LOC123090852, Uncharacterized protein in Triticum aestivum

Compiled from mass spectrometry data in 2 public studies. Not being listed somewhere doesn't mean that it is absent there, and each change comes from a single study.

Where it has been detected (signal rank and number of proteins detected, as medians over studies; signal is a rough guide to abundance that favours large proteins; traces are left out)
• root  #660 of 6100 (1 study)
• wheat flour  #680 of 1900 (1 study)
• sourdough bread (microbial community with Triticum aestivum)  #1100 of 1800 (1 study)
• sourdough (microbial community with Triticum aestivum)  #1700 of 2500 (1 study)